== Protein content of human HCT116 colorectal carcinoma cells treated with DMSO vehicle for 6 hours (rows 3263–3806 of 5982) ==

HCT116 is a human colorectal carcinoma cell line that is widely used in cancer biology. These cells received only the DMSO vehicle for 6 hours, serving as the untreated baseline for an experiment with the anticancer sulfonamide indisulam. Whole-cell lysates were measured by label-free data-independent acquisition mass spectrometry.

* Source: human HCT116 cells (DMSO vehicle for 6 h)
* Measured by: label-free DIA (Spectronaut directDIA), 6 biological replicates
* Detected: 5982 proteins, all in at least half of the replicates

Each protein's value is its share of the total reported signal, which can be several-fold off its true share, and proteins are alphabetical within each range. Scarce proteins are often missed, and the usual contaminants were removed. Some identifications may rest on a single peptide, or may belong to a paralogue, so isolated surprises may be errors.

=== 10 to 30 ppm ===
Gene	Protein id
AAR2	Q9Y312
ABLIM1	O14639
ACTN3	Q08043
ACY1	Q03154
ADO	Q96SZ5
ADRM1	Q16186
AFG2B	Q9BVQ7
AGFG1	P52594
AGPAT2	O15120
AHNAK2	Q8IVF2
AIRIM	Q9NX04
AKT1S1	Q96B36
ALDH4A1	P30038
ALDH6A1	Q02252
ALG1	Q9BT22
ALG13	Q9NP73
ALG2	Q9H553
ALKBH5	Q6P6C2
AMFR	Q9UKV5
ANAPC4	Q9UJX5
ANKRD17	O75179
ANKRD28	O15084
ANKZF1	Q9H8Y5
AP2A2	O94973
APBA1	Q02410
APP	P05067
AQR	O60306
ARFGEF1	Q9Y6D6
ARFRP1	Q13795
ARHGAP4	P98171
ARHGEF12	Q9NZN5
ARID1A	O14497
ARK2N	Q96B23
ARL6IP6	Q8N6S5
ARMC10	Q8N2F6
ARMCX3	Q9UH62
ASCC1	Q8N9N2
ASCC2	Q9H1I8
ASPSCR1	Q9BZE9
ATE1	O95260
ATG101	Q9BSB4
ATG16L1	Q676U5
ATP6V0A1	Q93050
AURKAIP1	Q9NWT8
AURKB	Q96GD4
AVL9	Q8NBF6
BABAM2	Q9NXR7
BACC1	Q8IXM2
BAG4	O95429
BAG5	Q9UL15
BAZ1A	Q9NRL2
BCL2L12	Q9HB09
BCL2L13	Q9BXK5
BCL9L	Q86UU0
BDH1	Q02338
BIRC6	Q9NR09
BLM	P54132
BOLA1	Q9Y3E2
BRK1	Q8WUW1
BROX	Q5VW32
BUB1B	O60566
BUD13	Q9BRD0
C18orf32	Q8TCD1
C19orf25	Q9UFG5
C2orf76	Q3KRA6
C6orf120	Q7Z4R8
CAAP1	Q9H8G2
CADM4	Q8NFZ8
CANT1	Q8WVQ1
CBLL1	Q75N03
CBX8	Q9HC52
CCDC22	O60826
CCDC85C	A6NKD9
CCDC90B	Q9GZT6
CCDC97	Q96F63
CCNA2	P20248
CCNH	P51946
CCNK	O75909
CCNT1	O60563
CCZ1B/CCZ1	P86790
CDA	P32320
CDC16	Q13042
CDC37L1	Q7L3B6
CDCA8	Q53HL2
CDH1	P12830
CDK11A	Q9UQ88
CDS2	O95674
CEP170	Q5SW79
CEP250	Q9BV73
CEP55	Q53EZ4
CEP85	Q6P2H3
CERS6	Q6ZMG9
CETN3	O15182
CGGBP1	Q9UFW8
CHD1	O14646
CHD1L	Q86WJ1
CHD2	O14647
CHMP4A	Q9BY43
CHMP6	Q96FZ7
CHTF18	Q8WVB6
CHTOP	Q9Y3Y2
CHUK	O15111
CHURC1	Q8WUH1
CIB1	Q99828
CIBAR1	A1XBS5
CLASP1	Q7Z460
CMAS	Q8NFW8
CNOT2	Q9NZN8
COA3	Q9Y2R0
COA4	Q9NYJ1
COG1	Q8WTW3
COG2	Q14746
COG6	Q9Y2V7
COG8	Q96MW5
COL6A1	P12109
COL6A2	P12110
COMMD8	Q9NX08
COMTD1	Q86VU5
COQ5	Q5HYK3
CPT2	P23786
CREBBP	Q92793
CTBS	Q01459
CTDSPL2	Q05D32
CTPS2	Q9NRF8
CTU1	Q7Z7A3
CWC15	Q9P013
CWC22	Q9HCG8
CWC27	Q6UX04
CXADR	P78310
CYP20A1	Q6UW02
CYP4F11	Q9HBI6
DCAF8	Q5TAQ9
DCP1A	Q9NPI6
DCPS	Q96C86
DCTN6	O00399
DDA1	Q9BW61
DDAH2	O95865
DDX31	Q9H8H2
DDX55	Q8NHQ9
DERA	Q9Y315
DHX36	Q9H2U1
DHX40	Q8IX18
DLG3	Q92796
DLGAP4	Q9Y2H0
DNAJB14	Q8TBM8
DNAJC1	Q96KC8
DNAJC19	Q96DA6
DOCK5	Q9H7D0
DPP9	Q86TI2
DST	Q03001
DUS3L	Q96G46
DVL1/DVL1P1	O14640
DYNLT3	P51808
ECT2	Q9H8V3
EDEM3	Q9BZQ6
EEA1	Q15075
EGLN1	Q9GZT9
EHBP1L1	Q8N3D4
EIF2B2	P49770
EIPR1	Q53HC9
ELOVL5	Q9NYP7
ELP2	Q6IA86
EMC4	Q5J8M3
EML3	Q32P44
EPB41	P11171
EPS15	P42566
ERCC2	P18074
ERCC6L	Q2NKX8
ERRFI1	Q9UJM3
EVPL	Q92817
EXOC1	Q9NV70
EXOC2	Q96KP1
EXOC3	O60645
EXOC8	Q8IYI6
FAHD2A	Q96GK7
FAIM	Q9NVQ4
FAM169A	Q9Y6X4
FAM91A1	Q658Y4
FANCD2	Q9BXW9
FAR1	Q8WVX9
FBXO22	Q8NEZ5
FKBP10	Q96AY3
FLAD1	Q8NFF5
FLOT2	Q14254
FMR1	Q06787
FNDC3A	Q9Y2H6
FOXRED1	Q96CU9
FRA10AC1	Q70Z53
FSAF1	Q8NDD1
GABARAPL2	P60520
GALNT2	Q10471
GATC	O43716
GATD1	Q8NB37
GCA	P28676
GEMIN6	Q8WXD5
GEMIN7	Q9H840
GEMIN8	Q9NWZ8
GGA3	Q9NZ52
GINS4	Q9BRT9
GLA	P06280
GMEB1	Q9Y692
GMNN	O75496
GNL3L	Q9NVN8
GOLGA7	Q7Z5G4
GOLGB1	Q14789
GOLIM4	O00461
GPKOW	Q92917
GPX4	P36969
GSKIP	Q9P0R6
GTF3C5	Q9Y5Q8
GYS1	P13807
H2BC26	Q8N257
HAUS8	Q9BT25
HDHD3	Q9BSH5
HEATR3	Q7Z4Q2
HEATR6	Q6AI08
HERC4	Q5GLZ8
HIF1AN	Q9NWT6
HIKESHI	Q53FT3
HLTF	Q14527
HMGA2	P52926
HMGCL	P35914
HNRNPA1L2	Q32P51
HOOK1	Q9UJC3
HPS6	Q86YV9
HS1BP3	Q53T59
HSD17B11	Q8NBQ5
HSF1	Q00613
IAH1	Q2TAA2
IFT25	Q9Y547
IKBKG	Q9Y6K9
ILRUN	Q9H6K1
IMPACT	Q9P2X3
IMUP	Q9GZP8
INTS12	Q96CB8
INTS13	Q9NVM9
INTS7	Q9NVH2
IPO11	Q9UI26
IRF2BP1	Q8IU81
IRF3	Q14653
IRGQ	Q8WZA9
ITGB5	P18084
JAGN1	Q8N5M9
KCMF1	Q9P0J7
KIAA0930	Q6ICG6
KIF1C	O43896
KIF21A	Q7Z4S6
KLHL9/KLHL13	Q9P2J3
KNSTRN	Q9Y448
KTI12	Q96EK9
KYAT3	Q6YP21
LAMTOR3	Q9UHA4
LARS2	Q15031
LDLR	P01130
LDLRAP1	Q5SW96
LEMD2	Q8NC56
LNPEP	Q9UIQ6
LNPK	Q9C0E8
LRCH3	Q96II8
LRP8	Q14114
LRRC57	Q8N9N7
LRRC8E	Q6NSJ5
LRSAM1	Q6UWE0
LRWD1	Q9UFC0
LSS	P48449
LYSMD2	Q8IV50
M6PR	P20645
MAD1L1	Q9Y6D9
MAD2L2	Q9UI95
MAN2A1	Q16706
MAP1LC3B2/MAP1LC3B	A6NCE7
MAP2K7	O14733
MAP4K5	Q9Y4K4
MAPK13	O15264
MAPKAPK3	Q16644
MCCC2	Q9HCC0
MEAF6	Q9HAF1
MED12	Q93074
MED15	Q96RN5
MED21	Q13503
MED23	Q9ULK4
MET	P08581
METTL13	Q8N6R0
MGST3	O14880
MIDEAS	Q6PJG2
MIER1	Q8N108
MKLN1	Q9UL63
MKRN2	Q9H000
MLST8	Q9BVC4
MMAB	Q96EY8
MMTAG2	Q9BU76
MOCS2	O96033
MON2	Q7Z3U7
MOSPD1	Q9UJG1
MPZL1	O95297
MRPL21	Q7Z2W9
MRPL28	Q13084
MRPL48	Q96GC5
MRPL55	Q7Z7F7
MRTFB	Q9ULH7
MTARC2	Q969Z3
MTERF3	Q96E29
MTFP1	Q9UDX5
MUTYH	Q9UIF7
MYO18A	Q92614
NAA35	Q5VZE5
NACC1	Q96RE7
NCAPG2	Q86XI2
NCBP3	Q53F19
NCDN	Q9UBB6
NDC80	O14777
NDE1	Q9NXR1
NDUFA11	Q86Y39
NDUFA3	O95167
NDUFA6	P56556
NDUFA8	P51970
NDUFAF1	Q9Y375
NDUFC1	O43677
NECAP2	Q9NVZ3
NEDD4L	Q96PU5
NEK9	Q8TD19
NFIX	Q14938
NFS1	Q9Y697
NME7	Q9Y5B8
NMRAL1	Q9HBL8
NOL8	Q76FK4
NSMCE3	Q96MG7
NSRP1	Q9H0G5
NT5DC3	Q86UY8
NUDT12	Q9BQG2
NUDT16L1	Q9BRJ7
NUDT9	Q9BW91
ORC4	O43929
ORC6	Q9Y5N6
OS9	Q13438
OSBPL11	Q9BXB4
OSBPL3	Q9H4L5
P3H1	Q32P28
PAWR	Q96IZ0
PDCL	Q13371
PDLIM2	Q96JY6
PDRG1	Q9NUG6
PEX19	P40855
PFKFB2	O60825
PGGT1B	P53609
PHAX	Q9H814
PHF23	Q9BUL5
PHLDB2	Q86SQ0
PIK3R4	Q99570
PINX1	Q96BK5
PISD	Q9UG56
PKMYT1	Q99640
PKN2	Q16513
PLAUR	Q03405
PNISR	Q8TF01
POGLUT3	Q7Z4H8
POLA1	P09884
POLR3C	Q9BUI4
POLR3G	O15318
PPFIBP1	Q86W92
PPP1R18	Q6NYC8
PPP2R1B	P30154
PPP2R5E	Q16537
PPP6R1	Q9UPN7
PRCP	P42785
PRKCD	Q05655
PRKD2	Q9BZL6
PRPF38B	Q5VTL8
PSME4	Q14997
PTPN12	Q05209
PTS	Q03393
RAB23	Q9ULC3
RAB33B	Q9H082
RAB3GAP2	Q9H2M9
RABAC1	Q9UI14
RABEPK	Q7Z6M1
RAD18	Q9NS91
RAD50	Q92878
RAMAC	Q9BTL3
RBFOX2/RBFOX1	O43251
RBM27	Q9P2N5
RBMX2	Q9Y388
RBP7	Q96R05
RCOR1	Q9UKL0
RDH14	Q9HBH5
RETSAT	Q6NUM9
RGS10	O43665
RGS3	P49796
RHOT1	Q8IXI2
RIC8A	Q9NPQ8
RIF1	Q5UIP0
RING1	Q06587
RMDN3	Q96TC7
RNASEH1	O60930
RNASEH2A	O75792
RNF2	Q99496
RNGTT	O60942
RPIA	P49247
RPL22L1	Q6P5R6
RPS6KA1	Q15418
RPS6KA4	O75676
RPS6KA5	O75582
RPTOR	Q8N122
RRAGC	Q9HB90
RSRC1	Q96IZ7
RTF1	Q92541
RTKN	Q9BST9
SAC3D1	A6NKF1
SAMHD1	Q9Y3Z3
SCAF1	Q9H7N4
SCAF8	Q9UPN6
SCYL2	Q6P3W7
SDCBP	O00560
SDHAF3	Q9NRP4
SEC14L2	O76054
SEC63	Q9UGP8
SH3BP4	Q9P0V3
SHCBP1	Q8NEM2
SIGIRR	Q6IA17
SIL1	Q9H173
SKA1	Q96BD8
SLC12A2	P55011
SLC12A6/SLC12A4	Q9UHW9
SLC35A2	P78381
SLC44A2	Q8IWA5
SLC7A1	P30825
SMAD2	Q15796
SMAD4	Q13485
SMAP	O00193
SMURF2	Q9HAU4
SNTB2	Q13425
SNUPN	O95149
SNX4	O95219
SOAT1	P35610
SPAST	Q9UBP0
SPECC1	Q5M775
SPG21	Q9NZD8
SPRY4	Q9C004
SPRYD4	Q8WW59
SS18	Q15532
SSH3	Q8TE77
STK10	O94804
STK26	Q9P289
STRBP	Q96SI9
STRIP1	Q5VSL9
STX18	Q9P2W9
STX3	Q13277
STXBP1	P61764
SUGP2	Q8IX01
SUN2	Q9UH99
SURF4	O15260
SUZ12	Q15022
SYVN1	Q86TM6
TACO1	Q9BSH4
TADA1	Q96BN2
TAF9	Q16594
TAGLN	Q01995
TAOK1	Q7L7X3
TAPBP	O15533
TBC1D5	Q92609
TBCE	Q15813
TBK1	Q9UHD2
TBP	P20226
TEAD1	P28347
TEX2	Q8IWB9
TFB1M	Q8WVM0
TFDP1	Q14186
TIMM22	Q9Y584
TIMM8B	Q9Y5J9
TIMMDC1	Q9NPL8
TJP2	Q9UDY2
TLE3	Q04726
TM9SF1	O15321
TM9SF3	Q9HD45
TMED1	Q13445
TMEM11	P17152
TMEM126B	Q8IUX1
TMEM167A	Q8TBQ9
TMEM184C	Q9NVA4
TMEM192	Q8IY95
TMEM201	Q5SNT2
TMX3	Q96JJ7
TOE1	Q96GM8
TOLLIP	Q9H0E2
TONSL	Q96HA7
TOR1A	O14656
TOR1AIP2	Q8NFQ8
TPBG	Q13641
TRADD	Q15628
TRAPPC2L	Q9UL33
TRIM65	Q6PJ69
TRIP12	Q14669
TRIP4	Q15650
TRMT1L	Q7Z2T5
TRNT1	Q96Q11
TSC22D4	Q9Y3Q8
TSEN54	Q7Z6J9
TSPO	P30536
TUBGCP2	Q9BSJ2
TUBGCP3	Q96CW5
TWSG1	Q9GZX9
UACA	Q9BZF9
UBE2G1	P62253
UBE2L6	O14933
UBE3C	Q15386
UBE4B	O95155
UCKL1	Q9NWZ5
UNC119B	A6NIH7
UNK	Q9C0B0
USP19	O94966
USP36	Q9P275
USP48	Q86UV5
UTP11	Q9Y3A2
VCPIP1	Q96JH7
VIPAS39	Q9H9C1
VPS33A	Q96AX1
VPS33B	Q9H267
VPS51	Q9UID3
VRK2	Q86Y07
VWA8	A3KMH1
WAC	Q9BTA9
WAPL	Q7Z5K2
WASHC5	Q12768
WBP11	Q9Y2W2
WDR11	Q9BZH6
WDR70	Q9NW82
WFIKKN2	Q8TEU8
WFS1	O76024
WNK1	Q9H4A3
XPC	Q01831
XPO7	Q9UIA9
YIF1B	Q5BJH7
YTHDC1	Q96MU7
YTHDC2	Q9H6S0
ZBTB8OS	Q8IWT0
ZC3H18	Q86VM9
ZC3H7B	Q9UGR2
ZC3H8	Q8N5P1
ZCCHC8	Q6NZY4
ZDHHC3	Q9NYG2
ZNF185	O15231
ZNF24	P17028
ZNF579	Q8NAF0
ZNF598	Q86UK7